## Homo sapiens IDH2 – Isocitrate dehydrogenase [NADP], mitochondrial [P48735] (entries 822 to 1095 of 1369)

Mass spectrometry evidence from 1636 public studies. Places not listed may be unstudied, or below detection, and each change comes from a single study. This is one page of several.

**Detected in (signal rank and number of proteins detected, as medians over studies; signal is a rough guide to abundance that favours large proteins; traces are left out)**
JSQ-3 cells	no. 1100 of 3300 (1 study)
iPSC-derived cardiomyocyte differentiation culture	no. 1300 of 4400 (1 study)
LPS141 cells	no. 1600 of 6600 (1 study)
D283 Med cells	no. 2000 of 9600 (1 study)
gingival epithelial cells	no. 680 of 1100 (1 study)
HaCaT cells	no. 1500 of 5800 (5 studies, 510 to 2100)
feces (microbial community with Homo sapiens)	no. 810 of 1600 (1 study)
1BR3-hTERT cells	no. 1800 of 7400 (1 study)
bone marrow mesenchymal progenitor cells	no. 1200 of 3500 (1 study)
HEK293 Flp-In cells	no. 1900 of 8400 (1 study)
urothelial cells	no. 1800 of 7500 (1 study)
intestine	no. 1000 of 2400 (2 studies, 780 to 1200)
HPAC cells	no. 980 of 2200 (2 studies, 720 to 1200)
SCC61 cells	no. 1200 of 3300 (1 study)
colon cancer cells	no. 1700 of 6100 (1 study)
Flp-In T-REx 293 cells	no. 1900 of 8300 (1 study)
SQ20B cells	no. 1200 of 3200 (1 study)
OKF6/TERT1 cells	no. 1400 of 4100 (1 study)
SK-HEP-1 cells	no. 1300 of 3600 (1 study)
SNU-387 cells	no. 1700 of 6300 (2 studies, 980 to 2500)
melanoma tumor	no. 1100 of 2700 (1 study)
SiHa cells (Homo sapiens with Human papillomavirus type 16)	no. 1400 of 3900 (1 study)
reticulocytes	no. 750 of 1200 (1 study)
UMRC-2 cells	no. 1100 of 2400 (1 study)
A1847 cells	no. 1500 of 4400 (1 study)
urothelial cells (Homo sapiens with BK polyomavirus)	no. 1900 of 7500 (1 study)
dental plaque (microbial community with Homo sapiens)	no. 1100 of 2500 (1 study)
MDA-MB-231 cells	no. 1500 of 4700 (27 studies, middle half 1000 to 2100)
ocular surface	no. 900 of 1600 (1 study)
Panc 10.05 cells	no. 1700 of 5500 (1 study)
HFE cells	no. 940 of 1700 (1 study)
WPMY-1 cells	no. 1300 of 3100 (1 study)
H4 neuroglioma cells	no. 1400 of 3500 (1 study)
ChiPS4 cells	no. 1500 of 3900 (1 study)
HCA2 fibroblasts	no. 1100 of 2000 (1 study)
ERα-CALUX cells	no. 1700 of 4700 (1 study)
H1792 cells	no. 1400 of 2900 (1 study)
surgical drain fluid	no. 1100 of 1700 (1 study)
Flp-In 293 cells	no. 2300 of 7700 (1 study)
outer annulus fibrosus	no. 1000 of 1500 (1 study)
VM-Cub-1 cells	no. 1300 of 2400 (1 study)
KGN cells	no. 1700 of 4100 (3 studies, 910 to 2100)
U2OS cells	no. 1900 of 5000 (17 studies, middle half 1700 to 2200)
RKO cells	no. 2000 of 5200 (9 studies, middle half 1300 to 2100)
HCT-15 cells	no. 2100 of 5900 (2 studies, 1300 to 2900)
triple-negative breast cancer cells	no. 1300 of 2300 (1 study)
MelJuSo cells	no. 2000 of 5000 (2 studies, 1900 to 2000)
SGBS preadipocytes	no. 1400 of 2600 (1 study)
HaCaT cells (Homo sapiens with Human alphaherpesvirus 1)	no. 2100 of 5800 (1 study)
SNU-C5 cells (Homo sapiens with Escherichia coli)	no. 2700 of 9100 (1 study)
HPDE cells	no. 1500 of 2500 (1 study)
SCaBER cells	no. 2200 of 5400 (1 study)
H226 cells	no. 1700 of 3100 (1 study)
LN-18 cells	no. 1400 of 2300 (1 study)
SNU-C5 cells	no. 2700 of 8000 (1 study)
SK-MEL-147 cells	no. 2700 of 8000 (1 study)
NIH:OVCAR-3 cells	no. 2200 of 4900 (1 study)
ES-2 cells	no. 2200 of 4800 (1 study)
giant cell tumor of bone cells	no. 2900 of 7000 (1 study)
cultured breast cell line	no. 2900 of 6900 (1 study)
LM3 cells	no. 2500 of 5300 (1 study)
PSN1 cells	no. 3900 of 8900 (1 study)
JHOC-5 cells	no. 3500 of 6900 (2 studies, 2900 to 4200)
HUVEC-CS cells	no. 3400 of 5900 (1 study)
naive pluripotent stem cells	no. 3000 of 4300 (1 study)
SK-MEL-2 cells	no. 3900 of 6600 (1 study)
A375R cells	no. 3900 of 5600 (1 study)

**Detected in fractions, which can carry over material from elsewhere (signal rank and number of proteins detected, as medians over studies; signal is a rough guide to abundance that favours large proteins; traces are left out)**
fibroblasts, mitochondria	no. 14 of 2300 (1 study)
SH-SY5Y cells, mitochondria	no. 18 of 3000 (1 study)
MCF7 cells, nucleus	no. 13 of 980 (1 study)
kidney organoids, cellular fraction	no. 42 of 4100 (1 study)
skeletal muscle, mitochondria-enriched fraction	no. 27 of 1100 (1 study)
brain, sarkosyl-insoluble fraction	no. 42 of 2500 (1 study)
MCF7 cells, membrane and organelle fraction	no. 38 of 1800 (1 study)
liver, low-speed pellet	no. 60 of 3600 (1 study)
cerebral cortex, synaptoneurosomes	no. 78 of 5400 (1 study)
substantia nigra, synaptosomes	no. 35 of 1100 (1 study)
angular gyrus, sarkosyl-insoluble fraction	no. 100 of 7500 (1 study)
kidney organoids, extracellular matrix	no. 73 of 3500 (1 study)
stomach, ultrafiltrate below 10 kDa	no. 64 of 1700 (1 study)
RS4;11 cells, cell surface	no. 81 of 2600 (1 study)
HepG2 cells, mitochondria	no. 66 of 1700 (1 study)
spinal cord, synaptoneurosomes	no. 120 of 5500 (1 study)
MOLM-13 cells, mitochondria	no. 82 of 2100 (1 study)
myeloma plasma cells, cell surface	no. 81 of 2000 (1 study)
cerebral cortex, insoluble fraction	no. 65 of 1200 (1 study)
liver, S9 fraction	no. 61 of 850 (1 study)
fetal cortex cerebroids, cellular CHAPS-soluble fraction	no. 110 of 2700 (1 study)
PC-3 cells, membranes	no. 140 of 4600 (1 study)
gastric mucus, mucus	no. 70 of 970 (1 study)
MM.1S cells, cell surface	no. 120 of 2900 (1 study)
iPSC-derived cortical neurons, insoluble fraction	no. 130 of 3200 (1 study)
liver, RIPA-insoluble fraction	no. 94 of 1600 (1 study)
BEL-1 cells, cell surface	no. 120 of 2300 (1 study)
fibroblasts, mitochondria-enriched membranes	no. 130 of 3100 (1 study)
subventricular zone, extracellular matrix	no. 64 of 700 (1 study)
substantia nigra pars compacta, neuromelanin granules	no. 86 of 1200 (1 study)
frontal cortex, extracellular matrix	no. 77 of 900 (1 study)
retinal pigment epithelium, mitochondria-enriched fraction	no. 170 of 4100 (1 study)
fetal cortex cerebroids, insoluble extracellular matrix fraction	no. 130 of 2500 (1 study)
fetal cortex cerebroids, soluble ECM fraction	no. 140 of 2800 (1 study)
plasma cells, cell surface	no. 160 of 3500 (1 study)
pancreatic stellate cells, cell surface	no. 110 of 1800 (1 study)
liver, RIPA-soluble fraction	no. 140 of 2200 (1 study)
cerebral cortex, sarkosyl-insoluble fraction	no. 130 of 1800 (1 study)
brain, extracellular matrix	no. 100 of 1200 (1 study)
brain white matter, myelin	no. 210 of 4600 (1 study)
white matter, extracellular vesicles	no. 190 of 3500 (1 study)
stomach, ultrafiltrate fraction (<10 kDa)	no. 66 of 410 (1 study)
T47D cells, mitochondria	no. 150 of 2100 (1 study)
EBV B lymphoblastoid cells, cell surface	no. 170 of 2700 (1 study)
K562 cells, mitochondria	no. 180 of 3100 (1 study)
platelets, extracellular vesicles	no. 96 of 810 (1 study)
frontal cortex, aggregate-depleted supernatant	no. 140 of 1500 (1 study)
pancreatic cancer stem cells, culture medium	no. 130 of 1400 (1 study)
KE-37 cells, centrosomes	no. 190 of 3000 (1 study)
umbilical vein endothelial cells, mitochondria (Homo sapiens with Acinetobacter baumannii)	no. 180 of 2600 (1 study)
BLaER1 cells, chromatin	no. 250 of 4800 (1 study)
IMR-90 cells, insoluble fraction	no. 320 of 7300 (1 study)
placenta, extracellular matrix	no. 120 of 1100 (1 study)
neuroblastoma xenograft, plasma membrane	no. 250 of 4300 (1 study)
K562 cells, lysosomal insoluble fraction	no. 230 of 3600 (1 study)
HEK293T cells, mitochondria	no. 200 of 2800 (3 studies, 170 to 280)
angular gyrus, Sarkosyl-soluble fraction	no. 250 of 4000 (1 study)
umbilical vein endothelial cells, mitochondria	no. 210 of 2900 (1 study)
pancreatic cancer cells, culture medium	no. 140 of 1300 (1 study)
blood plasma, extracellular vesicles	no. 200 of 2500 (3 studies, 63 to 210)
spinal cord, insoluble fraction	no. 110 of 690 (1 study)
K562 cells, lysosomes	no. 260 of 3700 (1 study)
KOPN-8 cells, cell surface	no. 200 of 2100 (1 study)
SHEP21N cells, membranes	no. 240 of 3200 (1 study)
parietal cortex, extracellular matrix	no. 110 of 590 (1 study)
podocytes, integrin adhesion complexes	no. 73 of 280 (1 study)
brain, total lysate	no. 150 of 1100 (1 study)
fibroblasts, organelles	no. 370 of 6700 (1 study)
LAPC-4 cells, extracellular vesicles	no. 340 of 5600 (1 study)
HEK293F cells, microsomes	no. 270 of 3500 (1 study)
activated naive B cells, organelles	no. 100 of 470 (1 study)
omentum, extracellular matrix	no. 130 of 730 (1 study)
SH-SY5Y cells, cell surface	no. 230 of 2300 (1 study)
cerebral cortex, synaptosomes	no. 140 of 840 (1 study)
blood plasma, depleted of abundant proteins	no. 270 of 3000 (3 studies, 58 to 510)
platelets, secretome	no. 220 of 1900 (1 study)
MIA PaCa-2 cells, soluble fraction	no. 220 of 2000 (1 study)
Huh7 cells, cytoplasm	no. 390 of 5700 (1 study)
HEK293 cells, mitochondria	no. 280 of 2900 (7 studies, 100 to 710)
MIA PaCa-2 cells, cell surface	no. 200 of 1300 (1 study)
SK-BR-3 cells, membranes	no. 270 of 2500 (1 study)
hippocampus, extracellular matrix	no. 120 of 500 (1 study)
fibroblasts, organelles (Homo sapiens with Murine respirovirus)	no. 460 of 6700 (1 study)
liver, mitochondria	no. 120 of 480 (1 study)
appendix, lysosome-enriched fraction	no. 260 of 2100 (1 study)
LNCaP cells, extracellular vesicles	no. 360 of 3800 (1 study)
THP-1 cells, culture medium	no. 260 of 2000 (1 study)
fibroblasts, nucleus	no. 480 of 6600 (1 study)
REH cells, cell surface	no. 280 of 2300 (1 study)
U2OS cells, mitochondria	no. 280 of 2100 (1 study)
bone marrow, extracellular vesicles	no. 190 of 950 (1 study)
frontal cortex, high-speed pellet	no. 200 of 1100 (1 study)
HAP1 cells, mitochondria	no. 330 of 2700 (1 study)
adipocytes, mitochondria	no. 280 of 2000 (1 study)
BV-173 cells, cell surface	no. 320 of 2500 (1 study)
TOM-1 cells, cell surface	no. 310 of 2300 (1 study)
skin, cellular extract	no. 250 of 1500 (1 study)
K562 cells, NP-40-soluble fraction	no. 480 of 5400 (1 study)
engineered vascular tissue, ECM-enriched extract (guanidine)	no. 580 of 7800 (1 study)
MCF7 cells, cytosol	no. 190 of 810 (1 study)
prefrontal cortex, large extracellular vesicles	no. 220 of 1100 (1 study)
fibroblasts, nucleus (Homo sapiens with Murine respirovirus)	no. 550 of 6600 (1 study)
bronchial epithelial cells, mucus	no. 430 of 4000 (1 study)
brain microvascular endothelial cells, extracellular vesicles	no. 370 of 2900 (1 study)
RPMI 8226 cells, cell surface	no. 370 of 2900 (2 studies, 350 to 390)
urine, extracellular vesicles	no. 280 of 1700 (3 studies, 220 to 410)
frontal cortex, sarkosyl-insoluble fraction	no. 320 of 2100 (1 study)
glioblastoma cells, mitochondria-associated membranes	no. 600 of 7500 (1 study)
lung, soluble fraction	no. 330 of 2300 (1 study)
HCT116 cells, nucleus	no. 480 of 4700 (1 study)
Jurkat cells, SMA-resistant membranes	no. 270 of 1500 (1 study)
middle frontal gyrus, membranes	no. 290 of 1700 (1 study)
induced pluripotent stem cells, mitochondria-enriched membranes	no. 400 of 3300 (1 study)
vascular smooth muscle cells, extracellular vesicles	no. 440 of 3900 (1 study)
SEM cells, cell surface	no. 340 of 2400 (1 study)
T128 cells, cell surface	no. 370 of 2800 (1 study)
K562 cells, mitochondria soluble fraction	no. 330 of 2200 (1 study)
Brodmann area 39 cortex, sarkosyl-insoluble fraction	no. 250 of 1200 (1 study)
engineered vascular tissue, soluble extract	no. 650 of 8100 (1 study)
cerebral cortex, microvessels	no. 560 of 6100 (1 study)
HCT116 cells, mitochondria	no. 230 of 1000 (1 study)
retina, lysis buffer extract	no. 490 of 4400 (1 study)
HD-MB03 cells, nucleus	no. 350 of 2200 (1 study)
blood serum, depleted of abundant proteins	no. 260 of 1200 (1 study)
apoptotic bodies, extracellular vesicles	no. 360 of 2200 (1 study)
metastatic melanoma tissue, extracellular vesicles	no. 600 of 6000 (1 study)
MDA-MB-231 cells, mitochondria	no. 360 of 2100 (1 study)
HIPEC cells, extracellular vesicles	no. 380 of 2200 (1 study)
hippocampus, lysis buffer extract	no. 540 of 4300 (1 study)
liver, microsomes	no. 510 of 3800 (1 study)
MRC-5 cells, extracellular vesicles	no. 240 of 830 (1 study)
DiFi cells, extracellular nanoparticles	no. 310 of 1300 (1 study)
PC-3 cells, extracellular vesicles	no. 510 of 3600 (1 study)
virions (Zaire ebolavirus with Homo sapiens)	no. 510 of 3300 (1 study)
nasal epithelial cells, mucus	no. 570 of 4000 (1 study)
16HBE14o- cells, microvesicles	no. 570 of 3800 (1 study)
HUVEC, extracellular matrix deposit	no. 380 of 1700 (1 study)
iPSC-derived cardiac fibroblast matrix, decellularized extracellular matrix	no. 710 of 5700 (1 study)
virions (Human betaherpesvirus 5 with Homo sapiens)	no. 450 of 2300 (2 studies, 370 to 540)
NCCIT cells, membranes	no. 560 of 3400 (1 study)
SUP-B15 cells, cell surface	no. 460 of 2300 (1 study)
trophectoderm stem cells, nanovesicles	no. 440 of 2100 (1 study)
brain microvessels, microvessels	no. 390 of 1600 (1 study)
HEK293F cells, cytoplasm	no. 730 of 5700 (1 study)
PANC-1 cells, cell surface	no. 370 of 1400 (1 study)
MCF-12F cells, mitochondria	no. 450 of 2100 (1 study)
SiHa cells, cytoplasm	no. 460 of 2200 (1 study)
iPSC-derived motor neurons, synaptosomes	no. 590 of 3300 (1 study)
substantia nigra, neuromelanin granules	no. 440 of 1800 (1 study)
skin, amyloid fibril extract	no. 460 of 1900 (1 study)
HEK293 cells, nucleoplasm	no. 650 of 3700 (2 studies, 420 to 870)
Jurkat cells, extracellular vesicles	no. 690 of 4100 (2 studies, 340 to 1000)
HEK293 cells, soluble fraction	no. 710 of 4300 (1 study)
U2OS cells, mitochondrial membranes	no. 660 of 3600 (1 study)
KG-1a cells, SMA-resistant membranes	no. 560 of 2700 (1 study)
MDS-L cells, nucleus	no. 550 of 2400 (1 study)
Caco-2 cells, membranes	no. 590 of 2600 (1 study)
pancreatic cancer cell lines, cell surface	no. 690 of 3600 (1 study)
BJ fibroblasts, protein aggregates	no. 440 of 1500 (1 study)
SH-SY5Y cells, extracellular neuromelanin-like granules	no. 500 of 1900 (1 study)
MDA-MB-231 cells, membranes	no. 780 of 4300 (1 study)
ARH-77 cells, cell surface	no. 620 of 2500 (1 study)
iPSC-derived astrocytes, culture medium	no. 720 of 3100 (1 study)
HBEC34-KT cells, culture medium	no. 920 of 5000 (1 study)
U2OS cells, mitochondria-enriched membranes	no. 810 of 3900 (1 study)
HCT116 cells, cytoplasm	no. 720 of 3000 (2 studies, 550 to 890)
HEK293T cells, FUS droplets	no. 650 of 2400 (1 study)
C-33 A cells, cytoplasm	no. 640 of 2300 (1 study)
SH-SY5Y cells, plasma membrane	no. 920 of 4600 (1 study)
KBM-7 cells, chromatin	no. 790 of 3200 (1 study)
retina, RIPA buffer extract	no. 950 of 4600 (1 study)
foreskin fibroblasts, cytoplasm	no. 1100 of 5900 (1 study)
HUVEC, culture medium	no. 810 of 3100 (1 study)
hippocampus, RIPA buffer extract	no. 940 of 4200 (1 study)
A549 cells, late endosomes (Homo sapiens with Influenza A virus)	no. 1300 of 7200 (1 study)
HEK293T cells, lysosomes	no. 780 of 2700 (1 study)
KM12L4a cells, culture medium	no. 790 of 2700 (1 study)
N/TERT keratinocytes, cell surface	no. 810 of 2800 (1 study)
IMR-90 cells, soluble fraction	no. 1400 of 7100 (1 study)
NBL-S cells, plasma membrane	no. 1200 of 4800 (1 study)
A549 cells, early endosomes (Homo sapiens with Influenza A virus)	no. 1600 of 7400 (1 study)
fibroblasts, cytosol	no. 1400 of 6100 (1 study)
16HBE14o- cells, microvesicles (Homo sapiens with Mycobacteroides abscessus)	no. 1300 of 4500 (1 study)
fibroblasts, cytosol (Homo sapiens with Murine respirovirus)	no. 1500 of 5900 (1 study)
NB-EBC1 cells, plasma membrane	no. 1500 of 5000 (1 study)

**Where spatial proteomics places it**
mitochondrion	U2OS cells, NCI-H1975 cells, NCI-H2009 cells, Flp-In 293 cells, MRC-5 cells, fibroblasts, HFFF2 cells, liver, HEK293 cells, SGBS adipocytes, THP-1 cells, iNeurons, iPSC-CMs, CFBE41o- cells, A549 cells

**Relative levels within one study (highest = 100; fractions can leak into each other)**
prostate cancer cell lines 100, breast cancer cell lines 90, bone cancer cell lines 73, haematopoietic and lymphoid cancer cell lines 65, down to pleura cancer cell lines 19
HBMEC/ciB cells plasma membrane 100, HBMEC/ciB cells crude membranes 99, hCMEC/D3 cells plasma membrane 56, hCMEC/D3 cells crude membranes 48
MCF7 cells 100, HCC70 cells 99, SK-BR-3 cells 93, LCC2 cells 73, down to BT-549 cells 35
T47D cells 100, HCC1419 cells 73, MCF7 cells 71, HCC1143 cells 47, down to CAL-51 cells 27
HCC1599 cells 100, HCC2157 cells 92, SUM185PE cells 46, HCC1937 cells 39, down to BT-549 cells 24
cortical neurons 100, neural progenitor cells 90, induced pluripotent stem cells 21
hepatocytes 100, Kupffer cells 34, hepatic stellate cells 5, liver sinusoidal endothelial cells 4
embryoid bodies 100, foreskin fibroblasts 95, induced pluripotent stem cells 36
HT-29 cells 100, induced pluripotent stem cells 31, RKO cells 14
embryoid bodies 100, foreskin fibroblasts 57, embryonic stem cells 48
embryoid bodies 100, foreskin fibroblasts 66, embryonic stem cells 52
A-498 cells 100, ACHN cells 53, Caki-2 cells 40, ECRF24 cells 38, down to Caki-1 cells 26
RS4;11 cells cell surface 100, BEL-1 cells cell surface 58, EBV B lymphoblastoid cells cell surface 52, KOPN-8 cells cell surface 35, down to SUP-B15 cells cell surface 13
ME-1 cells 100, EOL-1 cells 87, Kasumi-1 cells 86, ML-2 cells 83, down to UT-7 cells 16
SH-4 cells 100, RPMI-7951 cells 92, SK-MEL-3 cells 87, G-361 cells 82, down to A375 cells 43
COG-LL-394h cells 100, KARPAS-45 cells 86, COG-LL-355h cells 84, LC4-1 cells 76, down to SUP-B15 cells 32
COR-L24 cells 100, TT cells 85, KYSE-270 cells 68, SU.86.86 cells 43
foreskin fibroblasts 100, embryonic stem cells 56, 2102Ep cells 38
SK-BR-3 cells membranes 100, Caco-2 cells membranes 57, PNT2 cells membranes 28
MKN cells 100, NUGC cells 55, HFE cells 29
iPSC-derived endothelial cells 100, HUVEC 70, induced pluripotent stem cells 40